## RNA binding protein fox-1 homolog 1 (Rbfox1), Mus musculus

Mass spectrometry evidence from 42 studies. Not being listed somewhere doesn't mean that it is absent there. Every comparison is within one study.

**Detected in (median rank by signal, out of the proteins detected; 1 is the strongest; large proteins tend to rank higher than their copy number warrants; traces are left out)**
* dentate gyrus granule cell layer	rank 1000 of 3700 (1 study)
* hippocampal CA pyramidal cell layer	rank 1200 of 3800 (1 study)
* hippocampal neurons	rank 1700 of 8000 (1 study)
* cerebral cortex	rank 1800 of 6500 (4 studies, 1500 to 5300)
* dentate gyrus	rank 1700 of 4700 (1 study)
* cerebellum	rank 2000 of 6900 (3 studies, 1700 to 4100)
* hippocampus	rank 2200 of 5800 (6 studies, 78 to 5100)
* subcutaneous white adipose tissue	rank 2400 of 6100 (1 study)
* brainstem	rank 1800 of 3300 (1 study)
* gonadal adipose tissue	rank 2600 of 6400 (1 study)
* large intestine	rank 3100 of 7300 (1 study)
* spinal cord	rank 2100 of 3300 (1 study)
* nucleus accumbens	rank 2700 of 5400 (1 study)
* stomach	rank 3200 of 7100 (1 study)
* brain	rank 3100 of 6900 (13 studies, middle half 2400 to 4900)
* hypothalamus	rank 3300 of 7100 (2 studies, 2600 to 3900)
* striatum	rank 3000 of 5700 (3 studies, 2800 to 4100)
* cortical neurons	rank 3300 of 6000 (1 study)
* left atrium	rank 3200 of 5500 (1 study)
* right atrium	rank 3400 of 5500 (1 study)
* left ventricle	rank 3300 of 4900 (1 study)
* hippocampal graft (Homo sapiens with Mus musculus)	rank 4100 of 7600 (1 study)
* right ventricle	rank 3400 of 5100 (1 study)

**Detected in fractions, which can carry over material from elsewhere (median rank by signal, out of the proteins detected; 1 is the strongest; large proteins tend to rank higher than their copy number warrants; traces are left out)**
* brain, nucleus	rank 600 of 3100 (1 study)
* brain, pericentric heterochromatin	rank 600 of 2800 (1 study)
* forebrain excitatory neurons, nucleus	rank 570 of 2100 (1 study)
* retina, membranes	rank 950 of 4200 (1 study)

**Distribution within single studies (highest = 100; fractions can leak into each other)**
* brain 100, skeletal muscle 97, heart 56, subcutaneous white adipose tissue 32, down to lung 16

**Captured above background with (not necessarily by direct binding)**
* APEX2-CDK3 proximity labeling vs control AAV, in biotin-phenol proximity-labeled streptavidin pull-downs from AAV-infected primary mouse cortical neurons: 3.3x (n=3)